Saccharomyces cerevisiae Kexin (KEX2) [P13134]

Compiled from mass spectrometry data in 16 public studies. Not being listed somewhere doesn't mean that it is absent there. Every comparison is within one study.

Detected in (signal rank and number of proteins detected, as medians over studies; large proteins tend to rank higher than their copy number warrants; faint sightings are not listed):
cultured cells: #2600 of 4100 (7 studies, 1600 to 3000)

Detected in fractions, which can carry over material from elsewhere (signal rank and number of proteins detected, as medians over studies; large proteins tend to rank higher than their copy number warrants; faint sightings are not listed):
cultured cells, 24,000 g pellet: #290 of 3400 (1 study)
cultured cells, 12,000 g pellet: #330 of 3600 (1 study)
cultured cells, ER membranes, Rtn1 immunoisolation: #450 of 2300 (1 study)
cultured cells, ER membranes, Elo3 immunoisolation: #510 of 2100 (1 study)
cultured cells, carbonate-washed membranes: #690 of 2900 (1 study)
cultured cells, 6,000 g pellet: #1100 of 4000 (1 study)

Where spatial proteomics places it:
Golgi apparatus: yeast cells
golgi apparatus: yeast cells

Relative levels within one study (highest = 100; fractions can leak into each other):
fractions of cultured cells: carbonate-washed membranes 100, ER membranes, Rtn1 immunoisolation 64, crude membranes 43, whole 15
fractions of cultured cells: 24,000 g pellet 100, 12,000 g pellet 91, 78,000 g pellet 16, 6,000 g pellet 12, down to 1,000 g pellet 3

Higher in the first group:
tunicamycin (4 h) vs untreated, in wild-type Saccharomyces cerevisiae cells grown in SCD medium: 1.9× (n=4)
2 h recovery vs YPE growth, wild type, in Saccharomyces cerevisiae cells: 1.7× (n=3)

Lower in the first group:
oleate vs glucose as carbon source, in whole cells of Saccharomyces cerevisiae strain BY4741: 1.7× (n=4)
prior heat shock vs no heat shock, 1 h glucose starvation, in haploid Saccharomyces cerevisiae cells grown in SCD medium: 1.8× (n=4)
prior heat shock vs no heat shock, 1 h glucose starvation with antimycin A, in haploid Saccharomyces cerevisiae cells grown in SCD medium: 1.8× (n=4)
vps1 deletion vs wild type, in vacuoles isolated from Saccharomyces cerevisiae cells: 4.4× (n=3)

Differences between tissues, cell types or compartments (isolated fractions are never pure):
Elo3-isolated ER membranes vs whole cell lysate, in Saccharomyces cerevisiae cells expressing Elo3 bait grown in SCD complete medium: 11× higher (n=3)
Rtn1-isolated ER membranes vs whole cell lysate, in Saccharomyces cerevisiae cells expressing Rtn1 bait grown in SCD complete medium: 12× higher (n=3)